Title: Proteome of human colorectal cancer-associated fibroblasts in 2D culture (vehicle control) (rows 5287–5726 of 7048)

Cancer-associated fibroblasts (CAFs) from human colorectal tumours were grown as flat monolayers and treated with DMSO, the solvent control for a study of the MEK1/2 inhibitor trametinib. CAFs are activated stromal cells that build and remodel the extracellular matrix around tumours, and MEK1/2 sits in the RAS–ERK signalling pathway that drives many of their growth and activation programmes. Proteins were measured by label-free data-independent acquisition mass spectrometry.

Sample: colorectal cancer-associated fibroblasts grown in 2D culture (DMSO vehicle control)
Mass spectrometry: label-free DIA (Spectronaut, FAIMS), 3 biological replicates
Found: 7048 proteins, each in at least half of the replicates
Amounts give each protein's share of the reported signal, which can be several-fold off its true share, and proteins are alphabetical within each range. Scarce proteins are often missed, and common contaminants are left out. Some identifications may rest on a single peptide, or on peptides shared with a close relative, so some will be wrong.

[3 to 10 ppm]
gene,protein_name
ABCB4,Phosphatidylcholine translocator ABCB4
ABHD6,Monoacylglycerol lipase ABHD6
ABL2,Tyrosine-protein kinase ABL2
ABLIM3,Actin-binding LIM protein 3
ACP6,Lysophosphatidic acid phosphatase type 6
ACTR5,Actin-related protein 5
ADAT3,Probable inactive tRNA-specific adenosine deaminase-like protein 3
AGA,N(4)-(beta-N-acetylglucosaminyl)-L-asparaginase
AGGF1,Angiogenic factor with G patch and FHA domains 1
AGPAT5,1-acyl-sn-glycerol-3-phosphate acyltransferase epsilon
AKAP13,A-kinase anchor protein 13
ALDH3B1,Aldehyde dehydrogenase family 3 member B1
AMIGO2,Amphoterin-induced protein 2
AMPH,Amphiphysin
ANAPC10,Anaphase-promoting complex subunit 10
ANAPC4,Anaphase-promoting complex subunit 4
ANKIB1,Ankyrin repeat and IBR domain-containing protein 1
ANKRD10,Ankyrin repeat domain-containing protein 10
ANKRD16,Ankyrin repeat domain-containing protein 16
AP4B1,AP-4 complex subunit beta-1
AP4E1,AP-4 complex subunit epsilon-1
APBB1,Amyloid beta precursor protein binding family B member 1
APH1B,Gamma-secretase subunit APH-1B
ARHGAP23,Rho GTPase-activating protein 23
ARHGAP24,Rho GTPase-activating protein 24
ARHGAP29,Rho GTPase-activating protein 29
ARHGAP39,Rho GTPase-activating protein 39
ARHGEF18,Rho guanine nucleotide exchange factor 18
ARL6,ADP-ribosylation factor-like protein 6
ARRDC1,Arrestin domain-containing protein 1
ATG14,Beclin 1-associated autophagy-related key regulator
ATN1,Atrophin-1
ATRN,Attractin
AZI2,5-azacytidine-induced protein 2
B4GAT1,"Beta-1,4-glucuronyltransferase 1"
B9D2,B9 domain-containing protein 2
BBS4,BBSome complex member BBS4
BCL3,B-cell lymphoma 3 protein
BLOC1S1,Biogenesis of lysosome-related organelles complex 1 subunit 1
BLTP3B,Bridge-like lipid transfer protein family member 3B
BORCS7,BLOC-1-related complex subunit 7
BRD8,Bromodomain-containing protein 8
BRMS1L,Breast cancer metastasis-suppressor 1-like protein
BTN2A1,Butyrophilin subfamily 2 member A1
C11orf98,Uncharacterized protein C11orf98
C17orf75,Protein Njmu-R1
C5orf22,UPF0489 protein C5orf22
C5orf24,UPF0461 protein C5orf24
C8orf33,UPF0488 protein C8orf33
CA13,Carbonic anhydrase 13
CAPN7,Calpain-7
CCND3,G1/S-specific cyclin-D3
CCNH,Cyclin-H
CD109,CD109 antigen
CD276,CD276 antigen
CDS2,Phosphatidate cytidylyltransferase 2
CDYL,Chromodomain Y-like protein
CEP135,Centrosomal protein of 135 kDa
CEP44,Centrosomal protein of 44 kDa
CEP55,Centrosomal protein of 55 kDa
CEP97,Centrosomal protein of 97 kDa
CERCAM,Inactive glycosyltransferase 25 family member 3
CHCHD4,Mitochondrial intermembrane space import and assembly protein 40
CHD5,Chromodomain-helicase-DNA-binding protein 5
CHRM3,Muscarinic acetylcholine receptor M3
CHST12,Carbohydrate sulfotransferase 12
CIP2A,Protein CIP2A
CIT,Citron Rho-interacting kinase
CKS2,Cyclin-dependent kinases regulatory subunit 2
CLK1,Dual specificity protein kinase CLK1
CLTCL1,Clathrin heavy chain 2
CMTM6,CKLF-like MARVEL transmembrane domain-containing protein 6
CNOT4,CCR4-NOT transcription complex subunit 4
CNOT6L,CCR4-NOT transcription complex subunit 6-like
COMMD5,COMM domain-containing protein 5
COQ9,"Ubiquinone biosynthesis protein COQ9, mitochondrial"
COX19,Cytochrome c oxidase assembly protein COX19
CPNE4,Copine-4
CRYBG1,Beta/gamma crystallin domain-containing protein 1
CSF1,Macrophage colony-stimulating factor 1
CTCF,Transcriptional repressor CTCF
CTU2,Cytoplasmic tRNA 2-thiolation protein 2
CWC27,Spliceosome-associated protein CWC27 homolog
CXXC1,CXXC-type zinc finger protein 1
CYB5D2,Neuferricin
CYP39A1,24-hydroxycholesterol 7-alpha-hydroxylase
CYP4F2/CYP4F3,Cytochrome P450 4F2
DDX31,ATP-dependent DNA helicase DDX31
DDX55,ATP-dependent RNA helicase DDX55
DDX60L,Probable ATP-dependent RNA helicase DDX60-like
DENND1A,DENN domain-containing protein 1A
DENND1B,DENN domain-containing protein 1B
DENND4C,DENN domain-containing protein 4C
DENND5A,DENN domain-containing protein 5A
DENND6A,Protein DENND6A
DERPC,Decreased expression in renal and prostate cancer protein
DGCR8,Microprocessor complex subunit DGCR8
DGKQ,Diacylglycerol kinase theta
DGKZ,Diacylglycerol kinase zeta
DHX32,Putative pre-mRNA-splicing factor ATP-dependent RNA helicase DHX32
DHX35,Probable ATP-dependent RNA helicase DHX35
DIPK2A,Divergent protein kinase domain 2A
DMD,Dystrophin
DMXL1,DmX-like protein 1
DNAH9,Dynein axonemal heavy chain 9
DNAJB2,DnaJ homolog subfamily B member 2
DNAJC1,DnaJ homolog subfamily C member 1
DNAJC17,DnaJ homolog subfamily C member 17
DNAJC25,DnaJ homolog subfamily C member 25
DNTTIP1,Deoxynucleotidyltransferase terminal-interacting protein 1
DPH1,2-(3-amino-3-carboxypropyl)histidine synthase subunit 1
DR1,Protein Dr1
DSN1,Kinetochore-associated protein DSN1 homolog
DYNC2H1,Cytoplasmic dynein 2 heavy chain 1
DYNLT3,Dynein light chain Tctex-type 3
E2F4,Transcription factor E2F4
EAPP,E2F-associated phosphoprotein
ECSIT,"Evolutionarily conserved signaling intermediate in Toll pathway, mitochondrial"
EGLN1,Egl nine homolog 1
ELAC1,Zinc phosphodiesterase ELAC protein 1
ELF1,ETS-related transcription factor Elf-1
ENOSF1,Mitochondrial enolase superfamily member 1
ERCC4,DNA repair endonuclease XPF
ERCC6,DNA excision repair protein ERCC-6
EVC,EvC complex member EVC
EVI5L,EVI5-like protein
EXOSC1,Exosome complex component CSL4
F8A1,40-kDa huntingtin-associated protein
FADS3,Fatty acid desaturase 3
FAM20B,Glycosaminoglycan xylosylkinase
FAM89B,Leucine repeat adapter protein 25
FBN1,Fibrillin-1
FBXL20,F-box/LRR-repeat protein 20
FBXO17,F-box only protein 17
FBXO42,F-box only protein 42
FBXO9,F-box only protein 9
FBXW11,F-box/WD repeat-containing protein 11
FBXW8,F-box/WD repeat-containing protein 8
FCF1,rRNA-processing protein FCF1 homolog
FEZ2,Fasciculation and elongation protein zeta-2
FIG4,Polyphosphoinositide phosphatase
FLYWCH1,FLYWCH-type zinc finger-containing protein 1
FTSJ1,tRNA (cytidine(32)/guanosine(34)-2'-O)-methyltransferase
FXN,"Frataxin, mitochondrial"
GDPGP1,GDP-D-glucose phosphorylase 1
GEMIN6,Gem-associated protein 6
GEMIN8,Gem-associated protein 8
GINS4,DNA replication complex GINS protein SLD5
GLIPR1,Glioma pathogenesis-related protein 1
GLMP,Glycosylated lysosomal membrane protein
GLRX5,"Glutaredoxin-related protein 5, mitochondrial"
GNPTG,N-acetylglucosamine-1-phosphotransferase subunit gamma
GPAT4,Glycerol-3-phosphate acyltransferase 4
GPC6,Glypican-6
GPR107,Protein GPR107
GRAMD1A,Protein Aster-A
GTF2H1,General transcription factor IIH subunit 1
GTF3C3,General transcription factor 3C polypeptide 3
GTPBP10,GTP-binding protein 10
GXYLT1,Glucoside xylosyltransferase 1
HDAC5,Histone deacetylase 5
HDHD5,Haloacid dehalogenase-like hydrolase domain-containing 5
HEATR5B,HEAT repeat-containing protein 5B
HERC1,Probable E3 ubiquitin-protein ligase HERC1
HERC2,E3 ubiquitin-protein ligase HERC2
HIP1R,Huntingtin-interacting protein 1-related protein
HLTF,Helicase-like transcription factor
HMGXB4,HMG domain-containing protein 4
HRH1,Histamine H1 receptor
IFT140,Intraflagellar transport protein 140 homolog
IFT46,Intraflagellar transport protein 46 homolog
IFT74,Intraflagellar transport protein 74 homolog
IKBKE,Inhibitor of nuclear factor kappa-B kinase subunit epsilon
ING3,Inhibitor of growth protein 3
INPP5F,Phosphatidylinositide phosphatase SAC2
INPP5K,Inositol polyphosphate 5-phosphatase K
INTS12,Integrator complex subunit 12
INTS14,Integrator complex subunit 14
IQSEC2,IQ motif and SEC7 domain-containing protein 2
ITFG1,T-cell immunomodulatory protein
ITGA7,Integrin alpha-7
ITM2B,Integral membrane protein 2B
KATNB1,Katanin p80 WD40 repeat-containing subunit B1
KCNMA1,Calcium-activated potassium channel subunit alpha-1
KCTD18,BTB/POZ domain-containing protein KCTD18
KDM5A,Lysine-specific demethylase 5A
KIF20A,Kinesin-like protein KIF20A
KIF22,Kinesin-like protein KIF22
KIF23,Kinesin-like protein KIF23
KIN,DNA/RNA-binding protein KIN17
KLHL11,Kelch-like protein 11
KLHL21,Kelch-like protein 21
KXD1,KxDL motif-containing protein 1
LATS1,Serine/threonine-protein kinase LATS1
LDLRAP1,Low density lipoprotein receptor adapter protein 1
LIFR,Leukemia inhibitory factor receptor
LMBRD1,Lysosomal cobalamin transport escort protein LMBD1
LPCAT1,Lysophosphatidylcholine acyltransferase 1
LRCH1,Leucine-rich repeat and calponin homology domain-containing protein 1
LTBP2,Latent-transforming growth factor beta-binding protein 2
LTBP3,Latent-transforming growth factor beta-binding protein 3
LTV1,Protein LTV1 homolog
LYRM4,LYR motif-containing protein 4
MAFF,Transcription factor MafF
MAGED1,Melanoma-associated antigen D1
MALT1,Mucosa-associated lymphoid tissue lymphoma translocation protein 1
MAN1A1,"Mannosyl-oligosaccharide 1,2-alpha-mannosidase IA"
MAN1B1,"Endoplasmic reticulum mannosyl-oligosaccharide 1,2-alpha-mannosidase"
MAP2K5,Dual specificity mitogen-activated protein kinase kinase 5
MAP2K6,Dual specificity mitogen-activated protein kinase kinase 6
MAPKAP1,Target of rapamycin complex 2 subunit MAPKAP1
MARCHF6,E3 ubiquitin-protein ligase MARCHF6
MASP1,Mannan-binding lectin serine protease 1
MBD4,Methyl-CpG-binding domain protein 4
MCC,Colorectal mutant cancer protein
MCL1,Induced myeloid leukemia cell differentiation protein Mcl-1
ME3,"NADP-dependent malic enzyme, mitochondrial"
MED13,Mediator of RNA polymerase II transcription subunit 13
MED30,Mediator of RNA polymerase II transcription subunit 30
MED4,Mediator of RNA polymerase II transcription subunit 4
MELTF,Melanotransferrin
METTL16,RNA N(6)-adenosine-methyltransferase METTL16
MIB1,E3 ubiquitin-protein ligase MIB1
MIDEAS,Mitotic deacetylase-associated SANT domain protein
MPHOSPH6,M-phase phosphoprotein 6
MPP7,MAGUK p55 subfamily member 7
MRPL20,Large ribosomal subunit protein bL20m
MRPS11,Small ribosomal subunit protein uS11m
MSANTD2,Myb/SANT-like DNA-binding domain-containing protein 2
MT-CO1,Cytochrome c oxidase subunit 1
MTFR1,Mitochondrial fission regulator 1
MTHFD2,"Bifunctional methylenetetrahydrofolate dehydrogenase/cyclohydrolase, mitochondrial"
MTRR,Methionine synthase reductase
MUL1,Mitochondrial ubiquitin ligase activator of NFKB 1
MYL4,Myosin light chain 4
NCOA2,Nuclear receptor coactivator 2
NCOA7,Nuclear receptor coactivator 7
NDUFAF6,"NADH dehydrogenase (ubiquinone) complex I, assembly factor 6"
NEPRO,Nucleolus and neural progenitor protein
NFAT5,Nuclear factor of activated T-cells 5
NFKBIE,NF-kappa-B inhibitor epsilon
NGLY1,Peptide-N(4)-(N-acetyl-beta-glucosaminyl)asparagine amidase
NOL7,U3 small nucleolar RNA-associated protein NOL7
NPR2,Atrial natriuretic peptide receptor 2
NRBF2,Nuclear receptor-binding factor 2
NRDE2,Nuclear exosome regulator NRDE2
NRF1,Nuclear respiratory factor 1
NSL1,Kinetochore-associated protein NSL1 homolog
NSUN4,5-cytosine rRNA methyltransferase NSUN4
NUDT1,Oxidized purine nucleoside triphosphate hydrolase
NUDT12,NAD-capped RNA hydrolase NUDT12
OBSL1,Obscurin-like protein 1
ODF2,Outer dense fiber protein 2
ORC4,Origin recognition complex subunit 4
OSTC,Oligosaccharyltransferase complex subunit OSTC
OXSM,"3-oxoacyl-[acyl-carrier-protein] synthase, mitochondrial"
PAG1,Phosphoprotein associated with glycosphingolipid-enriched microdomains 1
PAN2,PAN2-PAN3 deadenylation complex catalytic subunit PAN2
PAPOLG,Poly(A) polymerase gamma
PAQR7,Membrane progestin receptor alpha
PARD6B,Partitioning defective 6 homolog beta
PATZ1,"POZ-, AT hook-, and zinc finger-containing protein 1"
PAXBP1,PAX3- and PAX7-binding protein 1
PCF11,Pre-mRNA cleavage complex 2 protein Pcf11
PGGHG,Protein-glucosylgalactosylhydroxylysine glucosidase
PHRF1,PHD and RING finger domain-containing protein 1
PIK3AP1,Phosphoinositide 3-kinase adapter protein 1
PIKFYVE,1-phosphatidylinositol 3-phosphate 5-kinase
PLXNB1,Plexin-B1
PNPLA8,Calcium-independent phospholipase A2-gamma
POLG2,DNA polymerase subunit gamma-2
POLR1G,DNA-directed RNA polymerase I subunit RPA34
POLR3E,DNA-directed RNA polymerase III subunit RPC5
POLR3K,DNA-directed RNA polymerase III subunit RPC10
POMT1,Protein O-mannosyl-transferase 1
PPIL2,RING-type E3 ubiquitin-protein ligase PPIL2
PPP1R16A,Protein phosphatase 1 regulatory subunit 16A
PPP1R3D,Protein phosphatase 1 regulatory subunit 3D
PPP4R3B,Serine/threonine-protein phosphatase 4 regulatory subunit 3B
PRAG1,Inactive tyrosine-protein kinase PRAG1
PRIM2,DNA primase large subunit
PRMT2,Protein arginine N-methyltransferase 2
PRORP,Mitochondrial ribonuclease P catalytic subunit
PRPF18,Pre-mRNA-splicing factor 18
PSEN1,Presenilin-1
PSME3IP1,PSME3-interacting protein
PTPRD,Receptor-type tyrosine-protein phosphatase delta
PTRH1,Peptidyl-tRNA hydrolase
R3HCC1,R3H and coiled-coil domain-containing protein 1
RAB11FIP2,Rab11 family-interacting protein 2
RAB31,Ras-related protein Rab-31
RAD1,Cell cycle checkpoint protein RAD1
RAD17,Cell cycle checkpoint protein RAD17
RALBP1,RalA-binding protein 1
RAP2A,Ras-related protein Rap-2a
RASSF1,Ras association domain-containing protein 1
RBMS1,"RNA-binding motif, single-stranded-interacting protein 1"
RELN,Reelin
RETREG2,Reticulophagy regulator 2
RGL1,Ral guanine nucleotide dissociation stimulator-like 1
RGS12,Regulator of G-protein signaling 12
RHOC,Rho-related GTP-binding protein RhoC
RHOQ,Rho-related GTP-binding protein RhoQ
RIOK1,Serine/threonine-protein kinase RIO1
RIOK2,Serine/threonine-protein kinase RIO2
RIPOR3,RIPOR family member 3
RMC1,Regulator of MON1-CCZ1 complex
RNASET2,Ribonuclease T2
RNF13,E3 ubiquitin-protein ligase RNF13
RNF220,E3 ubiquitin-protein ligase RNF220
RNF25,E3 ubiquitin-protein ligase RNF25
ROBO2,Roundabout homolog 2
RPS6KB2,Ribosomal protein S6 kinase beta-2
RPUSD2,Pseudouridylate synthase RPUSD2
RRP36,Ribosomal RNA processing protein 36 homolog
RSAD2,S-adenosylmethionine-dependent nucleotide dehydratase RSAD2
RTN2,Reticulon-2
RUNX1,Runt-related transcription factor 1
RXRA,Retinoic acid receptor RXR-alpha
SAC3D1,SAC3 domain-containing protein 1
SAP130,Histone deacetylase complex subunit SAP130
SAP30L,Histone deacetylase complex subunit SAP30L
SCAI,Protein SCAI
SCYL3,Protein-associating with the carboxyl-terminal domain of ezrin
SDR39U1,Epimerase family protein SDR39U1
SEC61A2,Protein transport protein Sec61 subunit alpha isoform 2
SENP1,Sentrin-specific protease 1
SENP7,Sentrin-specific protease 7
SESTD1,SEC14 domain and spectrin repeat-containing protein 1
SF3B4,Splicing factor 3B subunit 4
SF3B5,Splicing factor 3B subunit 5
SGF29,SAGA-associated factor 29
SGPP1,Sphingosine-1-phosphate phosphatase 1
SGTB,Small glutamine-rich tetratricopeptide repeat-containing protein beta
SH2D5,SH2 domain-containing protein 5
SH3BGRL2,SH3 domain-binding glutamic acid-rich-like protein 2
SHANK2,SH3 and multiple ankyrin repeat domains protein 2
SHMT1,"Serine hydroxymethyltransferase, cytosolic"
SIRT5,"NAD-dependent protein deacylase sirtuin-5, mitochondrial"
SLC20A2,Sodium-dependent phosphate transporter 2
SLC29A1,Equilibrative nucleoside transporter 1
SLC38A7,Sodium-coupled neutral amino acid transporter 7
SLC39A14,Metal cation symporter ZIP14
SLC41A3,Solute carrier family 41 member 3
SLC49A4,Solute carrier family 49 member 4
SLC4A7,Sodium bicarbonate cotransporter 3
SLC7A11,Cystine/glutamate transporter
SLC8A1,Sodium/calcium exchanger 1
SMG9,Nonsense-mediated mRNA decay factor SMG9
SNAP25,Synaptosomal-associated protein 25
SNUPN,Snurportin-1
SNX13,Sorting nexin-13
SNX14,Sorting nexin-14
SP110,Sp110 nuclear body protein
SP140L,Nuclear body protein SP140-like protein
SPEN,Msx2-interacting protein
SPG11,Spatacsin
SPNS1,Protein spinster homolog 1
SPRYD3,SPRY domain-containing protein 3
SRF,Serum response factor
SRFBP1,Serum response factor-binding protein 1
SRSF4,Serine/arginine-rich splicing factor 4
SSBP3,Single-stranded DNA-binding protein 3
STARD5,StAR-related lipid transfer protein 5
STBD1,Starch-binding domain-containing protein 1
STK11,Serine/threonine-protein kinase STK11
SUFU,Suppressor of fused homolog
SYF2,Pre-mRNA-splicing factor SYF2
SYNRG,Synergin gamma
SZRD1,SUZ RNA-binding domain-containing
TACC2,Transforming acidic coiled-coil-containing protein 2
TAF4,Transcription initiation factor TFIID subunit 4
TAFAZZIN,Tafazzin
TANK,TRAF family member-associated NF-kappa-B activator
TARBP2,RISC-loading complex subunit TARBP2
TASP1,Threonine aspartase 1
TCEAL1,Transcription elongation factor A protein-like 1
TCEAL4,Transcription elongation factor A protein-like 4
TEAD1,Transcriptional enhancer factor TEF-1
TFB2M,"Dimethyladenosine transferase 2, mitochondrial"
TLK1,Serine/threonine-protein kinase tousled-like 1
TMED3,Transmembrane emp24 domain-containing protein 3
TMEM168,Transmembrane protein 168
TMSB10,Thymosin beta-10
TNFAIP8,Tumor necrosis factor alpha-induced protein 8
TNFRSF1A,Tumor necrosis factor receptor superfamily member 1A
TNIK,TRAF2 and NCK-interacting protein kinase
TOMM22,Mitochondrial import receptor subunit TOM22 homolog
TOR2A,Torsin-2A
TOX4,TOX high mobility group box family member 4
TP53I11,Tumor protein p53-inducible protein 11
TRABD,TraB domain-containing protein
TRAF7,E3 ubiquitin-protein ligase TRAF7
TRMT11,tRNA (guanine(10)-N(2))-methyltransferase TRMT11
TRMT1L,tRNA (guanine(27)-N(2))-dimethyltransferase
TSEN15,tRNA-splicing endonuclease subunit Sen15
TSPYL4,Testis-specific Y-encoded-like protein 4
TTC21B,Tetratricopeptide repeat protein 21B
TTC33,Tetratricopeptide repeat protein 33
TTC39B,Tetratricopeptide repeat protein 39B
TTYH3,Protein tweety homolog 3
TUBGCP5,Gamma-tubulin complex component 5
UBAC1,Ubiquitin-associated domain-containing protein 1
UBAP1,Ubiquitin-associated protein 1
UBE2G2,Ubiquitin-conjugating enzyme E2 G2
UBE2J1,Ubiquitin-conjugating enzyme E2 J1
UBL7,Ubiquitin-like protein 7
URI1,Unconventional prefoldin RPB5 interactor 1
USP32,Ubiquitin carboxyl-terminal hydrolase 32
UXS1,UDP-glucuronic acid decarboxylase 1
VAMP4,Vesicle-associated membrane protein 4
VANGL1,Vang-like protein 1
WAC,WW domain-containing adapter protein with coiled-coil
WDR41,WD repeat-containing protein 41
WDR6,tRNA (34-2'-O)-methyltransferase regulator WDR6
WDR74,WD repeat-containing protein 74
WNT5A,Protein Wnt-5a
WWC2,Protein WWC2
WWOX,WW domain-containing oxidoreductase
XIAP,E3 ubiquitin-protein ligase XIAP
XPNPEP2,Xaa-Pro aminopeptidase 2
XPR1,Solute carrier family 53 member 1
XXYLT1,Xyloside xylosyltransferase 1
YEATS4,YEATS domain-containing protein 4
YTHDC1,YTH domain-containing protein 1
ZBTB20,Zinc finger and BTB domain-containing protein 20
ZBTB40,Zinc finger and BTB domain-containing protein 40
ZCCHC17,Zinc finger CCHC domain-containing protein 17
ZCCHC3,Zinc finger CCHC domain-containing protein 3
ZCRB1,Zinc finger CCHC-type and RNA-binding motif-containing protein 1
ZDHHC13,Palmitoyltransferase ZDHHC13
ZDHHC3,Palmitoyltransferase ZDHHC3
ZDHHC4,Palmitoyltransferase ZDHHC4
ZFP91,E3 ubiquitin-protein ligase ZFP91
ZFPM2,Zinc finger protein ZFPM2
ZMAT2,Zinc finger matrin-type protein 2
ZNF512B,Zinc finger protein 512B
ZNF800,Zinc finger protein 800
ZNHIT2,Zinc finger HIT domain-containing protein 2
ZYG11B,Protein zyg-11 homolog B